## Arabidopsis thaliana SBP2, Selenium-binding protein 2

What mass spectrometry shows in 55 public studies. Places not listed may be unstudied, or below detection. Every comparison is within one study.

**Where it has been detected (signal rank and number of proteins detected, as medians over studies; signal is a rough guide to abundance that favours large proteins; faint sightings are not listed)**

• shoot [rank 590 of 4100 (6 studies, 300 to 2400)]
• leaf [rank 490 of 2600 (13 studies, middle half 420 to 680)]
• seedling [rank 610 of 3800 (17 studies, middle half 400 to 760)]
• seedling (Arabidopsis thaliana with Actinacidiphila cocklensis) [rank 520 of 2400 (1 study)]
• rosette [rank 590 of 2500 (5 studies, 330 to 660)]
• seedling (Arabidopsis thaliana with Actinacidiphila bryophytorum) [rank 590 of 2400 (1 study)]
• leaf epidermis [rank 830 of 3700 (1 study)]
• whole plant [rank 990 of 4600 (5 studies, 210 to 3000)]
• seed [rank 1200 of 4600 (2 studies, 740 to 1600)]
• leaf epidermis (Arabidopsis thaliana with Fusarium graminearum) [rank 1600 of 3600 (1 study)]
• dry seed [rank 1700 of 2800 (1 study)]
• root [rank 2800 of 5700 (4 studies, 1400 to 3700)]

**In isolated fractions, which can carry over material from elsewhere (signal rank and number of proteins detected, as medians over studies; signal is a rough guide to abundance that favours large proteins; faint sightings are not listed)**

• leaf, ammonium sulfate fraction [rank 320 of 1300 (1 study)]
• seed, monosomes [rank 890 of 6300 (1 study)]
• seed, polysomes [rank 1100 of 6400 (1 study)]

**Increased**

• leaves of hydroponically grown Arabidopsis thaliana plants carrying dexamethasone-inducible HvCKX2 (DEX:CKX); cold (5 °C, 7 days) in the dark vs 20 °C at standard light, both with dexamethasone: 1.9×
• leaves of Arabidopsis thaliana plants; hypk-3 mutant vs wild type: 1.6× (n=3)
• roots of 14-day-old Arabidopsis thaliana seedlings grown on MS Gelzan plates; proUBQ10::sfGFP-MfnG (OMY-producing) vs wild type: 2.1× (n=3)
• apoplastic cell wall-associated proteins extracted with CaCl2 from rosettes of Arabidopsis thaliana accession Col-0; cold acclimation vs non-acclimated: 1.6× (n=4)
• seeds of Arabidopsis thaliana accession Cvi-0 vs seeds of Arabidopsis thaliana accession Col-0; Cvi-0 vs Col-0, imbibed seeds, monosomal fraction: 2.2× (n=3)
• seeds of Arabidopsis thaliana accession Cvi-0 vs seeds of Arabidopsis thaliana accession Col-0; Cvi-0 vs Col-0, imbibed seeds, polysomal fraction: 2.1× (n=3)
• whole seedlings of Arabidopsis thaliana Col-0 grown 3 days in the dark; 24 h white light vs 0 h (etiolated): 1.8× (n=3)
• whole seedlings of Arabidopsis thaliana Col-0 grown 3 days in the dark; 48 h white light vs 0 h (etiolated): 2× (n=3)
• whole seedlings of Arabidopsis thaliana Col-0 grown 3 days in the dark; 72 h white light vs 0 h (etiolated): 2.5× (n=3)
• whole seedlings of Arabidopsis thaliana Col-0 grown 3 days in the dark; 96 h white light vs 0 h (etiolated): 3.8× (n=3)
• 3-day-old Arabidopsis thaliana seedlings; heterozygous uS10c deletion vs wild type: 2.6× (n=3)

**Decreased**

• seeds of Arabidopsis thaliana Col-0; 72 h vs 48 h after imbibition: 2.6× (n=3)
• seeds of Arabidopsis thaliana accession Col-0; imbibed (48 h) vs after-ripened seeds, monosomal fraction: 2.6× (n=3)
• rof1 rof2 double mutant Arabidopsis thaliana seedlings vs wild-type Arabidopsis thaliana seedlings; rof1 rof2 double mutant vs wild type, both at 22 °C: 3.2× (n=3)
• rof1 rof2 double mutant Arabidopsis thaliana seedlings vs wild-type Arabidopsis thaliana seedlings; rof1 rof2 double mutant vs wild type, both after heat acclimation at 37 °C: 2.8× (n=3)
• 6-day-old Arabidopsis thaliana Col-0 seedlings; lincomycin vs untreated, in Col-0: 4.3× (n=3)
• 6-day-old Arabidopsis thaliana gun1-102 mutant seedlings; lincomycin vs untreated, in gun1-102 mutant: 2.7× (n=3)
• Arabidopsis thaliana Col-0 plants; nitrogen starvation vs control with nitrogen: 1.7× (n=4)
• Arabidopsis thaliana plants; nitrogen starvation vs control with nitrogen, in atg5 knockout: 1.8× (n=4)
• Arabidopsis thaliana plants; nitrogen starvation vs control with nitrogen, in atg7 knockout: 1.6× (n=4)

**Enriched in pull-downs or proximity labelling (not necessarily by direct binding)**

• streptavidin pull-downs from Arabidopsis thaliana seedlings expressing RGA-TurboID vs streptavidin pull-downs from Arabidopsis thaliana seedlings expressing GFP-TurboID; RGA-TurboID pull-down vs GFP-TurboID control: 3× (n=3)

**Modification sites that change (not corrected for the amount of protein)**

• K226 ubiquitination (K-ε-GG) (Q93WN0): 10-day-old Arabidopsis thaliana seedlings; dexamethasone (10 µM, 6 h, VND7 induction) vs mock, in VND7-VP16-GR line: quantified only in VND7 mock (n=4)
• K394 ubiquitination (K-ε-GG) (Q93WN0): 10-day-old Arabidopsis thaliana seedlings; dexamethasone (10 µM, 6 h, VND7 induction) vs mock, in VND7-VP16-GR line: 2.2× lower (n=4)